**Mead acid**

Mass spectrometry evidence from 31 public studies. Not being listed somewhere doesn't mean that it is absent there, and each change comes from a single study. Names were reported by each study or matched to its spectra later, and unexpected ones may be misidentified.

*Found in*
blood plasma (Homo sapiens) | 5 studies
blood serum (Mus musculus) | 4 studies
blood serum (Homo sapiens) | 3 studies
heart (Mus musculus) | 2 studies
blood plasma (Mus musculus) | 2 studies
colon contents (Mus musculus) | 2 studies
scalp (Homo sapiens) | 1 study
liver (Homo sapiens) | 1 study
feces (Homo sapiens) | 1 study
fallopian tube epithelial cells (Homo sapiens) | 1 study
ovarian cancer cells (Homo sapiens) | 1 study
amniotic fluid (Homo sapiens) | 1 study
red blood cells (Homo sapiens) | 1 study
RAW264.7 cells (Mus musculus) | 1 study
brain (Mus musculus) | 1 study
hindbrain (Mus musculus) | 1 study
lung (Mus musculus) | 1 study
feces (Mus musculus) | 1 study
kidney cortex (Mus musculus) | 1 study
cultured kidney cells (Mus musculus) | 1 study
proximal small intestine contents (Mus musculus) | 1 study
mid small intestine contents (Mus musculus) | 1 study
distal small intestine contents (Mus musculus) | 1 study
cecal contents (Mus musculus) | 1 study
gastrocnemius muscle (Mus musculus) | 1 study
right ventricle (Rattus norvegicus) | 1 study
blood plasma (Rattus norvegicus) | 1 study

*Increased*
plasma of patients with COVID-19 | during COVID-19 vs before COVID-19 diagnosis | 1.8× (n=86)
lungs of 10-week-old female db/db mice vs lungs of 10-week-old female WT C57BL/6J mice | db/db vs WT, both exposed to room air | 1.6× (n=8)
mouse RAW 264.7 macrophage cells | Kdo2-Lipid A vs no Kdo2-Lipid A (24 h), both with compactin | 3× (n=3)

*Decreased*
blood plasma of male F344 Pirc rats | low-dose TP-252 vs control diet | 1.9× (n=7)
blood plasma of male F344 Pirc rats | high-dose TP-252 vs control diet | 5.7× (n=7)
blood plasma of male F344 Pirc rats | high-dose TP-252 plus naproxen vs control diet | 4.8× (n=7)
luminal contents of the distal small intestine of C57BL/6 mice | amoxicillin vs vehicle | 2.5× (n=6)